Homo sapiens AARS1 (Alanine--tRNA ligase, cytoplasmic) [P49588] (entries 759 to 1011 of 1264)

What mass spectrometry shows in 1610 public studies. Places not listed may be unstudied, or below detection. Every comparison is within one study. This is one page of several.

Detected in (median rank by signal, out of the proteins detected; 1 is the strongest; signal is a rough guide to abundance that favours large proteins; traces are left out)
* tonsil | rank 1000 of 3600 (2 studies, 980 to 1100)
* glioblastoma stem cells | rank 940 of 2900 (2 studies, 290 to 1600)
* mature scar | rank 660 of 1400 (1 study)
* AML blasts | rank 1300 of 5800 (2 studies, 1000 to 1600)
* visceral adipose tissue | rank 860 of 2300 (3 studies, 590 to 1100)
* tumor-associated macrophages | rank 1200 of 4700 (2 studies, 420 to 2100)
* myotubes | rank 910 of 2500 (3 studies, 320 to 1300)
* differentiated SH-SY5Y cells | rank 670 of 1300 (1 study)
* distal colon | rank 730 of 1600 (1 study)
* monocyte-derived dendritic cells | rank 850 of 2100 (1 study)
* menstrual blood-derived mesenchymal stem cells | rank 660 of 1300 (1 study)
* skeletal muscle fibers | rank 910 of 2400 (5 studies, 270 to 1200)
* bronchoalveolar lavage fluid | rank 1100 of 3200 (2 studies, 990 to 1100)
* CD8+ T cell clones | rank 1000 of 2800 (1 study)
* gastric tumor tissue | rank 730 of 1500 (1 study)
* proximal colon | rank 740 of 1600 (1 study)
* PEO1 cells | rank 1500 of 6300 (1 study)
* red blood cells | rank 550 of 840 (1 study)
* peripheral blood leukocytes | rank 1200 of 4100 (1 study)
* right ventricle myocardium | rank 980 of 2600 (1 study)
* heart left ventricle | rank 1100 of 3100 (5 studies, 390 to 1700)
* cerebellar white matter | rank 570 of 890 (1 study)
* epidermis of skin equivalent | rank 1200 of 3700 (1 study)
* triple-negative breast cancer cells | rank 920 of 2300 (1 study)
* RH36 cells | rank 1300 of 4300 (1 study)
* HK-2 cells | rank 1300 of 4600 (2 studies, 470 to 2200)
* OV231 cells | rank 1700 of 7200 (1 study)
* spinal cord | rank 560 of 820 (1 study)
* OVCAR-3 cells | rank 1800 of 8700 (2 studies, 1200 to 2400)
* rectal cancer | rank 1200 of 4000 (1 study)
* glomeruli | rank 1200 of 4000 (2 studies, 1000 to 1400)
* pelvis | rank 1400 of 5400 (1 study)
* intervertebral disc | rank 730 of 1400 (1 study)
* ventricular zone | rank 1000 of 2600 (1 study)
* thyroid | rank 870 of 1900 (3 studies, 480 to 1000)
* iPSC-derived skeletal muscle cells | rank 680 of 1200 (1 study)
* bone marrow | rank 1200 of 3800 (2 studies, 880 to 1600)
* subcutaneous adipose tissue | rank 1100 of 3100 (4 studies, 610 to 1300)
* alveolar type 2 epithelial cells | rank 1000 of 2600 (1 study)
* left ventricle myocardium | rank 1100 of 2700 (2 studies, 1000 to 1100)
* fibroblasts (Homo sapiens with Human betaherpesvirus 5) | rank 1700 of 6900 (1 study)
* HepaRG cells | rank 960 of 2200 (3 studies, 680 to 1200)
* chronic lymphocytic leukemia cells | rank 1300 of 3800 (3 studies, 540 to 1400)
* HCT-15 cells | rank 1600 of 5900 (2 studies, 1400 to 1800)
* lung alveoli | rank 840 of 1700 (1 study)
* kidney organoids | rank 1300 of 3800 (2 studies, 1100 to 1400)
* amnion | rank 950 of 2100 (1 study)
* B cells | rank 1100 of 2900 (3 studies, 720 to 1300)
* intestine | rank 1000 of 2400 (2 studies, 540 to 1500)
* skin organoid epidermis | rank 1800 of 7100 (1 study)
* jejunal mucosa | rank 1700 of 6400 (1 study)
* skeletal muscle | rank 1100 of 2800 (10 studies, middle half 850 to 1500)
* temporal artery | rank 1400 of 4200 (1 study)
* skull | rank 1400 of 4200 (2 studies)
* skin tumor | rank 1700 of 6500 (1 study)
* blood neutrophils | rank 1400 of 3900 (8 studies, middle half 1200 to 1500)
* HFE145 cells | rank 1100 of 2400 (1 study)
* cortical plate | rank 1100 of 2600 (1 study)
* anterior lens capsule | rank 1600 of 5500 (1 study)
* epidermis | rank 1100 of 2300 (3 studies, 340 to 1200)
* nasal secretions | rank 840 of 1400 (1 study)
* tear fluid and conjunctival cells | rank 750 of 1100 (1 study)
* MKN45 cells | rank 1100 of 2400 (1 study)
* pelvis bone marrow | rank 1700 of 5500 (1 study)
* MDA-MB-435 cells | rank 1000 of 2000 (1 study)
* seminal vesicle | rank 980 of 1800 (1 study)
* myocardium | rank 1200 of 2800 (1 study)
* dermis | rank 1200 of 2500 (2 studies, 850 to 1500)
* occipital artery | rank 1500 of 4200 (1 study)
* spleen | rank 1300 of 3200 (1 study)
* intervertebral disc (Homo sapiens with Mycobacterium tuberculosis) | rank 880 of 1400 (1 study)
* skull bone marrow | rank 1600 of 4300 (1 study)
* monocytes | rank 1300 of 2900 (4 studies, 530 to 1700)
* carotid atherosclerotic plaque | rank 1300 of 3000 (2 studies, 640 to 2000)
* endometrial stromal cells | rank 840 of 1300 (1 study)
* tubulointerstitium | rank 850 of 1300 (1 study)
* ocular surface | rank 960 of 1600 (1 study)
* upper respiratory tract swabs (Homo sapiens with Severe acute respiratory syndrome coronavirus 2) | rank 840 of 1200 (1 study)
* vertebra bone marrow | rank 1800 of 5400 (1 study)
* 2-cell embryo | rank 1900 of 6100 (1 study)
* lymph node | rank 1100 of 2000 (1 study)
* terminal ileum | rank 950 of 1500 (1 study)
* femoral artery | rank 1500 of 3600 (1 study)
* gastric tumor stroma | rank 970 of 1500 (1 study)
* blastocyst | rank 1900 of 5800 (1 study)
* sputum | rank 1100 of 1800 (1 study)
* trigeminal ganglion | rank 1200 of 2300 (1 study)
* dermal interstitial fluid | rank 900 of 1300 (1 study)
* IMR-32 cells | rank 1400 of 3200 (1 study)
* CuFi-5 cells | rank 1500 of 3700 (1 study)
* MDA-MB-436 cells | rank 1000 of 1600 (1 study)
* heart | rank 1700 of 4200 (3 studies, 800 to 3100)
* gastric tumor tissue immune cells | rank 1000 of 1600 (1 study)
* bile duct | rank 1800 of 4600 (1 study)
* monocytes (Homo sapiens with Zika virus) | rank 1400 of 2800 (1 study)
* NUGC-4 cells | rank 1300 of 2300 (1 study)
* glomerulus | rank 1100 of 1900 (3 studies, 1100 to 1200)
* interventricular septum | rank 2000 of 5400 (1 study)
* ovary | rank 1600 of 3600 (2 studies, 1300 to 1900)
* uterine fluid | rank 1300 of 2400 (1 study)
* left atrial appendage | rank 1300 of 2200 (1 study)
* muscle-tendon tissue | rank 1500 of 3000 (1 study)
* left ventricle | rank 2000 of 5000 (5 studies, 900 to 2800)
* BPH1 cells | rank 1100 of 1600 (1 study)
* gingival crevicular fluid (Homo sapiens with microbial community) | rank 1400 of 2500 (1 study)
* lung adenocarcinoma cells | rank 2300 of 7100 (2 studies, 1400 to 3300)
* melanoma tumor | rank 1500 of 2700 (1 study)
* glioblastoma primary cells | rank 1600 of 3200 (1 study)
* appendix | rank 1300 of 2000 (1 study)
* naive B cells | rank 1300 of 1800 (1 study)
* telencephalic organoids | rank 2300 of 5900 (1 study)
* teratoma | rank 1800 of 3400 (1 study)
* stratum corneum | rank 1800 of 3500 (1 study)
* induced hepatocytes | rank 2400 of 5900 (1 study)
* jejunal enterocytes | rank 2500 of 6200 (1 study)
* HSC-6 cells | rank 1900 of 3200 (1 study)
* diffuse intrinsic pontine glioma cells | rank 1700 of 2600 (1 study)
* right atrial appendage | rank 2200 of 3900 (1 study)
* craniopharyngioma | rank 2100 of 3600 (1 study)
* amniotic fluid cells | rank 1800 of 2700 (1 study)
* N/TERT-1 keratinocytes | rank 3000 of 6900 (1 study)
* SCC-25 cells | rank 2300 of 3300 (1 study)
* lung microvascular endothelial cells | rank 2900 of 4600 (1 study)

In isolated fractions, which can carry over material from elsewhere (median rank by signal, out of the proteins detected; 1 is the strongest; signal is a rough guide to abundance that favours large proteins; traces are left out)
* Huh7 cells, cytoplasm | rank 37 of 5700 (1 study)
* K562 cells, lysosomal insoluble fraction | rank 33 of 3600 (1 study)
* K562 cells, NP-40-soluble fraction | rank 48 of 5400 (1 study)
* iPSC-derived cortical neurons, insoluble fraction | rank 45 of 3200 (1 study)
* fibroblasts, cytosol | rank 63 of 6100 (1 study)
* Huh7 cells, culture medium | rank 31 of 1400 (1 study)
* fibroblasts, cytosol (Homo sapiens with Murine respirovirus) | rank 64 of 5900 (1 study)
* cerebral cortex, synaptoneurosomes | rank 120 of 5400 (1 study)
* LNCaP cells, extracellular vesicles | rank 100 of 3800 (1 study)
* SiHa cells, cytoplasm | rank 86 of 2200 (1 study)
* MOLM-14 cells, extracellular vesicles | rank 110 of 2800 (1 study)
* subventricular zone, extracellular matrix | rank 57 of 700 (1 study)
* MIA PaCa-2 cells, soluble fraction | rank 97 of 2000 (1 study)
* MT-2 cells, culture medium (Homo sapiens with human T-lymphotropic virus 1) | rank 65 of 830 (1 study)
* Expi293F cells, extracellular vesicles | rank 120 of 2900 (1 study)
* MDA-MB-231 cells, sheddome supernatant | rank 120 of 2100 (1 study)
* colorectal cancer cell lines, culture medium | rank 160 of 4100 (1 study)
* C-33 A cells, cytoplasm | rank 120 of 2300 (1 study)
* lung cancer cell lines, culture medium | rank 170 of 4100 (1 study)
* HNSCC cell lines, culture medium | rank 140 of 3000 (1 study)
* brain, sarkosyl-insoluble fraction | rank 130 of 2500 (1 study)
* LoVo cells, extracellular vesicles | rank 120 of 2000 (1 study)
* brain microvascular endothelial cells, culture medium | rank 110 of 1700 (1 study)
* HEK293 cells, soluble fraction | rank 180 of 4300 (1 study)
* Jurkat cells, extracellular vesicles | rank 160 of 3100 (2 studies, 150 to 160)
* spinal cord, synaptoneurosomes | rank 210 of 5500 (1 study)
* seminal plasma, extracellular vesicles | rank 140 of 2200 (1 study)
* naive pluripotent stem cells, chromatin | rank 220 of 5600 (1 study)
* DiFi cells, extracellular nanoparticles | rank 110 of 1300 (1 study)
* HEK293T cells, FUS droplets | rank 150 of 2400 (1 study)
* MIHA cells, extracellular vesicles | rank 130 of 1800 (1 study)
* retina, lysis buffer extract | rank 200 of 4400 (1 study)
* plasma cells, cell surface | rank 190 of 3500 (1 study)
* cancer-associated fibroblasts, culture medium | rank 210 of 4100 (1 study)
* MEG-01 cells, secretome | rank 170 of 2300 (1 study)
* SUIT-2 cells, culture medium | rank 150 of 1900 (1 study)
* HCT116 cells, cytoplasm | rank 190 of 3000 (2 studies, 81 to 300)
* frontal cortex, extracellular matrix | rank 110 of 900 (1 study)
* HBEC34-KT cells, culture medium | rank 260 of 5000 (1 study)
* cerebral cortex, insoluble fraction | rank 120 of 1200 (1 study)
* foreskin fibroblasts, cytoplasm | rank 280 of 5900 (1 study)
* HEK293 cells, cytosol | rank 170 of 2200 (2 studies, 130 to 220)
* MCF-7 cells, extracellular vesicles | rank 170 of 2100 (3 studies, 48 to 330)
* pancreatic cancer cell lines, cell surface | rank 220 of 3600 (1 study)
* angular gyrus, Sarkosyl-soluble fraction | rank 240 of 4000 (1 study)
* MHCCLM3 cells, extracellular vesicles | rank 150 of 1500 (1 study)
* primary NK cells, extracellular vesicles | rank 170 of 1700 (1 study)
* metastatic melanoma tissue, extracellular vesicles | rank 310 of 6000 (1 study)
* HCT116 cells, extracellular vesicles | rank 180 of 1800 (1 study)
* HIPEC cells, extracellular vesicles (Homo sapiens with Human betaherpesvirus 5) | rank 200 of 2300 (1 study)
* H522 cells, culture medium | rank 150 of 1300 (1 study)
* COLO 205 cells, extracellular vesicles | rank 200 of 2100 (1 study)
* HCA2 fibroblasts, cytosol | rank 76 of 300 (1 study)
* K562 cells, extracellular vesicles | rank 190 of 1700 (2 studies, 120 to 260)
* fetal cortex cerebroids, cellular CHAPS-soluble fraction | rank 240 of 2700 (1 study)
* JEG-3 cells, extracellular vesicles (Homo sapiens with Zika virus) | rank 190 of 1600 (1 study)
* iPSC-derived astrocytes, extracellular vesicles | rank 280 of 3600 (1 study)
* hippocampus, lysis buffer extract | rank 320 of 4300 (1 study)
* HEK293T cells, microsomes | rank 390 of 6400 (1 study)
* retina, RIPA buffer extract | rank 340 of 4600 (1 study)
* H2228 cells, culture medium | rank 190 of 1300 (1 study)
* pancreatic cancer cell lines, culture medium | rank 280 of 2900 (2 studies, 160 to 400)
* virions (Human betaherpesvirus 5 with Homo sapiens) | rank 250 of 2300 (2 studies, 180 to 310)
* HEK293T cells, lysosomes | rank 280 of 2700 (1 study)
* Caco-2 cells, extracellular vesicles | rank 220 of 1700 (1 study)
* HIPEC cells, extracellular vesicles | rank 250 of 2200 (1 study)
* MCF7 cells, cytosol | rank 150 of 810 (1 study)
* HPDE cells, culture medium | rank 240 of 2000 (1 study)
* bronchial epithelial cells, mucus | rank 340 of 4000 (1 study)
* U937 cells, culture medium | rank 250 of 2100 (1 study)
* KM12L4a cells, culture medium | rank 280 of 2700 (1 study)
* P493-6 cells, membranes | rank 280 of 2700 (1 study)
* angular gyrus, sarkosyl-insoluble fraction | rank 480 of 7500 (1 study)
* iPSC-derived astrocytes, extracellular vesicles (Homo sapiens with JC polyomavirus) | rank 340 of 3600 (1 study)
* LoVo cells, culture medium | rank 260 of 2100 (1 study)
* MDA-MB-231 cells, culture medium | rank 300 of 2800 (2 studies, 89 to 510)
* fetal cortex cerebroids, insoluble extracellular matrix fraction | rank 290 of 2500 (1 study)
* LAPC-4 cells, extracellular vesicles | rank 440 of 5600 (1 study)
* 16HBE14o- cells, extracellular vesicles | rank 200 of 1200 (1 study)
* HEK293 cells, culture medium | rank 300 of 2500 (1 study)
* MHCC97L cells, extracellular vesicles | rank 230 of 1500 (1 study)
* nasal epithelial cells, mucus | rank 380 of 4000 (1 study)
* glioblastoma cells, culture medium | rank 290 of 2300 (2 studies, 170 to 410)
* K562 cells, lysosomes | rank 370 of 3700 (1 study)
* MDA-MB-468 cells, culture medium | rank 300 of 2400 (1 study)
* hippocampus, RIPA buffer extract | rank 400 of 4200 (1 study)
* JEG-3 cells, extracellular vesicles | rank 250 of 1600 (1 study)
* COLO 205 cells, culture medium | rank 290 of 2200 (1 study)
* vascular smooth muscle cells, extracellular vesicles | rank 390 of 3900 (1 study)
* MT-2 cells, extracellular vesicles (Homo sapiens with human T-lymphotropic virus 1) | rank 150 of 570 (1 study)
* brain white matter, myelin | rank 430 of 4600 (1 study)
* endothelial cell-pericyte junctions, cell-cell junctions | rank 160 of 630 (1 study)
* BEAS-2B cells, cytoplasm | rank 400 of 3800 (1 study)
* Caco-2 cells, culture medium | rank 300 of 2100 (2 studies, 250 to 350)
* LN-308 cells, culture medium | rank 220 of 1100 (1 study)
* HT-29 cells, culture medium | rank 310 of 2200 (1 study)
* NCI-H358 cells in decellularized lung scaffold, extracellular matrix extract (Homo sapiens with Rattus norvegicus) | rank 360 of 3000 (1 study)
* HEK293T cells, culture medium | rank 260 of 1600 (1 study)
* pancreatic cancer cells, culture medium | rank 250 of 1300 (1 study)
* brain microvascular endothelial cells, extracellular vesicles | rank 270 of 1500 (1 study)
* HT-29 cells, extracellular vesicles | rank 330 of 2300 (1 study)
* L363 cells, cell surface | rank 370 of 3000 (1 study)
* PC-3 cells, extracellular vesicles | rank 420 of 3600 (1 study)
* MIA PaCa-2 cells, culture medium | rank 350 of 2600 (2 studies, 350 to 360)
* OE21 cells, culture medium | rank 250 of 1200 (1 study)
* pancreatic cancer cell lines, nucleus | rank 380 of 2800 (1 study)
* HepG2 cells, culture medium | rank 240 of 1100 (1 study)
* iPSC-derived astrocytes, culture medium | rank 410 of 3100 (1 study)
* pancreatic ductal adenocarcinoma cells, secretome | rank 410 of 3100 (1 study)
* SW480 cells, extracellular vesicles | rank 300 of 1600 (2 studies, 280 to 310)
* IMR-90 cells, soluble fraction | rank 630 of 7100 (1 study)
* brain microvascular endothelial cells, extracellular vesicles (Homo sapiens with Escherichia coli) | rank 260 of 1200 (1 study)
* white matter, extracellular vesicles | rank 440 of 3500 (1 study)
* fetal cortex cerebroids, soluble ECM fraction | rank 400 of 2800 (1 study)
* engineered vascular tissue, soluble extract | rank 680 of 8100 (1 study)
* HEK293F cells, cytoplasm | rank 580 of 5700 (1 study)
* virions (Zaire ebolavirus with Homo sapiens) | rank 450 of 3300 (1 study)
* HEK293T cells, extracellular vesicles | rank 380 of 2300 (4 studies, 250 to 460)
* H1703 cells, culture medium | rank 260 of 1100 (1 study)
* PANC-1 cells, extracellular vesicles | rank 400 of 2500 (1 study)
* kidney organoids, cellular fraction | rank 520 of 4100 (1 study)
* H1299 cells, nuclear inclusions | rank 470 of 3300 (1 study)
* frontal cortex, sarkosyl-insoluble fraction | rank 370 of 2100 (1 study)
* engineered vascular tissue, ECM-enriched extract (guanidine) | rank 720 of 7800 (1 study)
* NGP cells, plasma membrane | rank 610 of 5500 (1 study)
* AC16 cells, extracellular vesicles | rank 370 of 2000 (1 study)
* bronchoalveolar lavage fluid, depleted of abundant proteins | rank 340 of 1700 (1 study)
* AGS cells, extracellular vesicles (Homo sapiens with Helicobacter pylori) | rank 330 of 1600 (1 study)
* 3D bone model, culture medium | rank 400 of 2300 (1 study)
* A549 cells, late endosomes (Homo sapiens with Influenza A virus) | rank 710 of 7200 (1 study)